# RICTOR knockdown versus scrambled shRNA: phosphoproteome of irradiated human ACHN renal carcinoma cells

RICTOR is the essential scaffold of mTORC2, the mTOR complex that activates AKT, SGK1 and PKC kinases. ACHN renal carcinoma cells carrying a RICTOR shRNA or a scrambled shRNA were both exposed to ionizing radiation before harvest. The sampling time after irradiation is not specified. Phosphopeptides were enriched on TiO2 and measured label-free.

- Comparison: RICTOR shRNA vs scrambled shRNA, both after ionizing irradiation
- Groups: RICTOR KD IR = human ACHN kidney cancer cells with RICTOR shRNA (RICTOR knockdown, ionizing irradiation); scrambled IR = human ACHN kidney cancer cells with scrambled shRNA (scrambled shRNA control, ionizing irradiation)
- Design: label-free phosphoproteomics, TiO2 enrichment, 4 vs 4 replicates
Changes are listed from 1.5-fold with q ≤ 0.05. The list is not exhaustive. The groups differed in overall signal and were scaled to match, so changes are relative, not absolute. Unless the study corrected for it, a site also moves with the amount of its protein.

Of 6298 phosphorylation sites tested, 72 were higher and 57 lower in “RICTOR KD IR” than in “scrambled IR”.

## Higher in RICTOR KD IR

| gene | site | accession | protein name | fold | consistent replicates |
| --- | --- | --- | --- | --- | --- |
| NCL | S153 | P19338 | Nucleolin | 58-fold | 3/3 |
| NCL | S145 | P19338 | Nucleolin | 58-fold | 3/3 |
| DSP | S2825 | P15924 | Desmoplakin | 20-fold | 2/2 |
| TJP1 | S277 | Q07157 | Tight junction protein 1 | 20-fold | 2/2 |
| PCNP | S108 | Q8WW12 | PEST proteolytic signal-containing nuclear protein | 20-fold | 2/2 |
| PKP4 | S406 | Q99569 | Plakophilin-4 | 17-fold | 4/4 |
| WAPL | S461 | Q7Z5K2 | Wings apart-like protein homolog | 16-fold | 3/3 |
| WAPL | S459 | Q7Z5K2 | Wings apart-like protein homolog | 16-fold | 3/3 |
| KMT2A | T1839 | Q03164 | Histone-lysine N-methyltransferase 2A | 16-fold | 3/3 |
| DENND4C | T975 | Q5VZ89 | DENN domain-containing protein 4C | 15-fold | 3/3 |
| RASSF6 | S179 | Q6ZTQ3 | Ras association domain-containing protein 6 | 15-fold | 4/4 |
| SRRM2 | T1106 | Q9UQ35 | Serine/arginine repetitive matrix protein 2 | 14-fold | 3/3 |
| SF3B1 | T223 | O75533 | Splicing factor 3B subunit 1 | 14-fold | 2/2 |
| EPS8 | S58 | Q12929 | Epidermal growth factor receptor kinase substrate 8 | 14-fold | 3/3 |
| SPAG9 | T292 | O60271 | C-Jun-amino-terminal kinase-interacting protein 4 | 13-fold | 2/2 |
| LEMD3 | S140 | Q9Y2U8 | Inner nuclear membrane protein Man1 | 12-fold | 2/2 |
| CCNYL1 | S344 | Q8N7R7 | Cyclin-Y-like protein 1 | 12-fold | 4/4 |
| LIMA1 | S686 | Q9UHB6 | LIM domain and actin-binding protein 1 | 12-fold | 3/3 |
| CDK12 | S420 | Q9NYV4 | Cyclin-dependent kinase 12 | 11-fold | 2/2 |
| IWS1 | S263 | Q96ST2 | Protein IWS1 homolog | 11-fold | 3/3 |
| COBLL1 | S256 | Q53SF7 | Cordon-bleu protein-like 1 | 10-fold | 3/3 |
| GCFC2 | S429 | P16383 | Intron Large complex component GCFC2 | 10-fold | 3/3 |
| MFAP1 | S52 | P55081 | Microfibrillar-associated protein 1 | 8.3-fold | 3/3 |
| MFAP1 | S53 | P55081 | Microfibrillar-associated protein 1 | 8.3-fold | 3/3 |
| STK3 | T384 | Q13188 | Serine/threonine-protein kinase 3 | 7.9-fold | 2/2 |
| PPME1 | S243 | Q9Y570 | Protein phosphatase methylesterase 1 | 7.4-fold | 4/4 |
| COBLL1 | S917 | Q53SF7 | Cordon-bleu protein-like 1 | 6.7-fold | 3/3 |
| SARG | S133 | Q9BW04 | Specifically androgen-regulated gene protein | 6.3-fold | 3/3 |
| ZFYVE16 | S939 | Q7Z3T8 | Zinc finger FYVE domain-containing protein 16 | 5.7-fold | 4/4 |
| TOP2B | S1424 | Q02880 | DNA topoisomerase 2-beta | 5.7-fold | 3/3 |
| GRAMD2B | T220 | Q96HH9 | GRAM domain-containing protein 2B | 5.5-fold | 4/4 |
| RPS20 | T9 | P60866 | Small ribosomal subunit protein uS10 | 5.4-fold | 4/4 |
| PRKAR2A | S80 | P13861 | cAMP-dependent protein kinase type II-alpha regulatory subunit | 5.4-fold | 3/3 |
| ARHGEF5 | S450 | Q12774 | Rho guanine nucleotide exchange factor 5 | 5.4-fold | 3/3 |
| PRKAR2A | S78 | P13861 | cAMP-dependent protein kinase type II-alpha regulatory subunit | 5.3-fold | 3/3 |
| MET | S988 | P08581 | Hepatocyte growth factor receptor | 5.2-fold | 3/3 |
| IFI16 | T149 | Q16666 | Gamma-interferon-inducible protein 16 | 5.1-fold | 4/4 |
| MKI67 | T1091 | P46013 | Proliferation marker protein Ki-67 | 5.1-fold | 3/3 |
| GRAMD2B | S221 | Q96HH9 | GRAM domain-containing protein 2B | 4.9-fold | 4/4 |
| NOP2 | S58 | P46087 | 28S rRNA (cytosine(4447)-C(5))-methyltransferase | 4.8-fold | 3/3 |
| DYNC1LI1 | T513 | Q9Y6G9 | Cytoplasmic dynein 1 light intermediate chain 1 | 4.7-fold | 4/4 |
| NFATC3 | S366 | Q12968 | Nuclear factor of activated T-cells, cytoplasmic 3 | 4.5-fold | 2/2 |
| WIPF3 | S281 | A6NGB9 | WAS/WASL-interacting protein family member 3 | 4.3-fold | 4/4 |
| EPB41L3 | S962 | Q9Y2J2 | Band 4.1-like protein 3 | 4.3-fold | 4/4 |
| DBN1 | S342 | Q16643 | Drebrin | 4.2-fold | 4/4 |
| FOXK1 | S243 | P85037 | Forkhead box protein K1 | 4-fold | 3/3 |
| PLEKHA5 | S937 | Q9HAU0 | Pleckstrin homology domain-containing family A member 5 | 3.9-fold | 3/3 |
| AHSA1 | T217 | O95433 | Activator of 90 kDa heat shock protein ATPase homolog 1 | 3.8-fold | 2/2 |
| RRP9 | S53 | O43818 | U3 small nucleolar RNA-interacting protein 2 | 3.6-fold | 3/3 |
| RRP9 | S51 | O43818 | U3 small nucleolar RNA-interacting protein 2 | 3.3-fold | 3/3 |
| LPIN1 | S889 | Q14693 | Phosphatidate phosphatase LPIN1 | 3.3-fold | 4/4 |
| RRP9 | S50 | O43818 | U3 small nucleolar RNA-interacting protein 2 | 3.2-fold | 3/3 |
| PAK2 | S58 | Q13177 | Serine/threonine-protein kinase PAK 2 | 3.2-fold | 4/4 |
| RAB11FIP1 | S758 | Q6WKZ4 | Rab11 family-interacting protein 1 | 3.1-fold | 3/3 |
| BOD1L1 | T2956 | Q8NFC6 | Biorientation of chromosomes in cell division protein 1-like 1 | 3-fold | 4/4 |
| LMO7 | S1563 | Q8WWI1 | LIM domain only protein 7 | 2.8-fold | 4/4 |
| RUSC1 | S831 | Q9BVN2 | AP-4 complex accessory subunit RUSC1 | 2.8-fold | 4/4 |
| ARHGEF26 | S392 | Q96DR7 | Rho guanine nucleotide exchange factor 26 | 2.7-fold | 4/4 |
| PPFIBP2 | S329 | Q8ND30 | Liprin-beta-2 | 2.7-fold | 4/4 |
| RRP1B | S706 | Q14684 | Ribosomal RNA processing protein 1 homolog B | 2.6-fold | 4/4 |
| SPAG9 | T226 | O60271 | C-Jun-amino-terminal kinase-interacting protein 4 | 2.6-fold | 4/4 |
| DHCR7 | S14 | Q9UBM7 | 7-dehydrocholesterol reductase | 2.6-fold | 4/4 |
| UTP14A | S437 | Q9BVJ6 | U3 small nucleolar RNA-associated protein 14 homolog A | 2.6-fold | 3/3 |
| MTDH | S311 | Q86UE4 | Protein LYRIC | 2.6-fold | 4/4 |
| EZR | S366 | P15311 | Ezrin | 2.6-fold | 3/3 |
| TNKS1BP1 | S435 | Q9C0C2 | 182 kDa tankyrase-1-binding protein | 2.5-fold | 4/4 |
| RAB3GAP2 | S450 | Q9H2M9 | Rab3 GTPase-activating protein non-catalytic subunit | 2.4-fold | 4/4 |
| C1orf226 | S225 | A1L170 | Uncharacterized protein C1orf226 | 2.4-fold | 3/3 |
| MAF1 | S75 | Q9H063 | Repressor of RNA polymerase III transcription MAF1 homolog | 2.3-fold | 4/4 |
| SPAG9 | S815 | O60271 | C-Jun-amino-terminal kinase-interacting protein 4 | 2.1-fold | 4/4 |
| RACGAP1 | S203 | Q9H0H5 | Rac GTPase-activating protein 1 | 2.1-fold | 4/4 |
| TRIM28 | S473 | Q13263 | Transcription intermediary factor 1-beta | 1.9-fold | 4/4 |

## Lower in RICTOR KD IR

| gene name | residue | accession | protein name | fold | consistent replicates |
| --- | --- | --- | --- | --- | --- |
| AMPD2 | T134 | Q01433 | AMP deaminase 2 | 48-fold | 2/2 |
| DOCK7 | S1430 | Q96N67 | Dedicator of cytokinesis protein 7 | 42-fold | 3/3 |
| WWC1 | S834 | Q8IX03 | Protein KIBRA | 30-fold | 3/3 |
| LARP7 | S258 | Q4G0J3 | La-related protein 7 | 21-fold | 3/3 |
| MCRIP1 | S21 | C9JLW8 | Mapk-regulated corepressor-interacting protein 1 | 13-fold | 2/2 |
| NES | S768 | P48681 | Nestin | 10-fold | 3/3 |
| HNRNPA2B1 | Y331 | P22626 | Heterogeneous nuclear ribonucleoproteins A2/B1 | 10-fold | 2/2 |
| POLR1G | S490 | O15446 | DNA-directed RNA polymerase I subunit RPA34 | 7.4-fold | 3/3 |
| AFDN | S1782 | P55196 | Afadin | 7.1-fold | 2/2 |
| SH3BP1 | S544 | Q9Y3L3 | SH3 domain-binding protein 1 | 6.8-fold | 3/3 |
| SLC38A10 | S802 | Q9HBR0 | Solute carrier family 38 member 10 | 6.8-fold | 2/2 |
| SRRM2 | S1727 and/or S1729 and/or S1731 | Q9UQ35 | Serine/arginine repetitive matrix protein 2 | 5.7-fold | 3/3 |
| RSF1 | S1282 | Q96T23 | Remodeling and spacing factor 1 | 5.2-fold | 2/2 |
| PARD3 | S973 | Q8TEW0 | Partitioning defective 3 homolog | 4.7-fold | 3/3 |
| ARHGAP29 | S1144 | Q52LW3 | Rho GTPase-activating protein 29 | 4.7-fold | 4/4 |
| ARHGAP35 | S975 | Q9NRY4 | Rho GTPase-activating protein 35 | 4.7-fold | 3/3 |
| CLIP2 | S294 | Q9UDT6 | CAP-Gly domain-containing linker protein 2 | 4.5-fold | 4/4 |
| MET | S997 | P08581 | Hepatocyte growth factor receptor | 4.4-fold | 2/2 |
| OSBPL8 | S808 | Q9BZF1 | Oxysterol-binding protein-related protein 8 | 4.3-fold | 4/4 |
| CIT | S433 | O14578 | Citron Rho-interacting kinase | 3.9-fold | 3/3 |
| SCARF2 | S710 | Q96GP6 | Scavenger receptor class F member 2 | 3.8-fold | 3/3 |
| TJP2 | S979 | Q9UDY2 | Tight junction protein 2 | 3.6-fold | 4/4 |
| ATL1 | S10 | Q8WXF7 | Atlastin-1 | 3.5-fold | 3/3 |
| DPYSL3 | S522 | Q14195 | Dihydropyrimidinase-related protein 3 | 3.4-fold | 4/4 |
| DAB2 | S401 | P98082 | Disabled homolog 2 | 3.3-fold | 4/4 |
| TJP2 | S266 | Q9UDY2 | Tight junction protein 2 | 3.3-fold | 3/3 |
| PDHA1 | S232 | P08559 | Pyruvate dehydrogenase E1 component subunit alpha, somatic form, mitochondrial | 3.2-fold | 4/4 |
| CYBRD1 | S248 | Q53TN4 | Plasma membrane ascorbate-dependent reductase CYBRD1 | 3.1-fold | 4/4 |
| TMCC3 | S216 | Q9ULS5 | Transmembrane and coiled-coil domain protein 3 | 2.8-fold | 4/4 |
| FRMD4A | S694 | Q9P2Q2 | FERM domain-containing protein 4A | 2.8-fold | 4/4 |
| DLC1 | S986 | Q96QB1 | Rho GTPase-activating protein 7 | 2.8-fold | 4/4 |
| ABCC3 | S908 | O15438 | ATP-binding cassette sub-family C member 3 | 2.8-fold | 4/4 |
| DENND5A | S193 | Q6IQ26 | DENN domain-containing protein 5A | 2.7-fold | 3/3 |
| SPP1 | S310 | P10451 | Osteopontin | 2.7-fold | 4/4 |
| LAT2 | S51 | Q9GZY6 | Linker for activation of T-cells family member 2 | 2.6-fold | 4/4 |
| UBE2T | S184 | Q9NPD8 | Ubiquitin-conjugating enzyme E2 T | 2.6-fold | 4/4 |
| FNDC3B | S208 | Q53EP0 | Fibronectin type III domain-containing protein 3B | 2.6-fold | 4/4 |
| FLNC | S2233 | Q14315 | Filamin-C | 2.6-fold | 4/4 |
| F2RL1 | S373 | P55085 | Proteinase-activated receptor 2 | 2.5-fold | 4/4 |
| MAP1B | S1265 | P46821 | Microtubule-associated protein 1B | 2.5-fold | 4/4 |
| SLC9A1 | S703 | P19634 | Sodium/hydrogen exchanger 1 | 2.5-fold | 4/4 |
| IRF2BPL | S547 | Q9H1B7 | Probable E3 ubiquitin-protein ligase IRF2BPL | 2.5-fold | 4/4 |
| TNKS1BP1 | S893 | Q9C0C2 | 182 kDa tankyrase-1-binding protein | 2.5-fold | 4/4 |
| CARHSP1 | S52 | Q9Y2V2 | Calcium-regulated heat-stable protein 1 | 2.4-fold | 3/3 |
| FARP1 | S872 | Q9Y4F1 | FERM, ARHGEF and pleckstrin domain-containing protein 1 | 2.4-fold | 4/4 |
| AHNAK | S135 | Q09666 | Neuroblast differentiation-associated protein AHNAK | 2.3-fold | 4/4 |
| ANKIB1 | S737 | Q9P2G1 | Ankyrin repeat and IBR domain-containing protein 1 | 2.3-fold | 4/4 |
| CTNND1 | S268 | O60716 | Catenin delta-1 | 2.3-fold | 4/4 |
| CHCHD3 | S50 | Q9NX63 | MICOS complex subunit MIC19 | 2.3-fold | 4/4 |
| AHNAK2 | S294 | Q8IVF2 | Protein AHNAK2 | 2.3-fold | 4/4 |
| VAMP3 | S44 | Q15836 | Vesicle-associated membrane protein 3 | 2.2-fold | 4/4 |
| RAB11FIP5 | S286 | Q9BXF6 | Rab11 family-interacting protein 5 | 2.2-fold | 4/4 |
| GOLGA4 | S41 | Q13439 | Golgin subfamily A member 4 | 2.2-fold | 4/4 |
| TOR1AIP1 | S215 | Q5JTV8 | Torsin-1A-interacting protein 1 | 2.1-fold | 4/4 |
| GTF2F1 | S433 | P35269 | General transcription factor IIF subunit 1 | 2-fold | 4/4 |
| BAZ1B | S1468 | Q9UIG0 | Tyrosine-protein kinase BAZ1B | 1.9-fold | 4/4 |

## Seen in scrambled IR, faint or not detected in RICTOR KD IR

| gene name | residue | accession | description | replicates detected |
| --- | --- | --- | --- | --- |
| RICTOR | S1313 | Q6R327 | Rapamycin-insensitive companion of mTOR | 4/4 |

RICTOR S1313 was not detected in knockdown cells. Several sites behave as they do without irradiation: NES S768, SH3BP1 S544, SLC38A10 S802, DPYSL3 S522 and CLIP2 S294 are lower, and PKP4 S406 and PPME1 S243 are higher. Junction proteins are prominent among the changes, including TJP1, TJP2, AFDN and PARD3.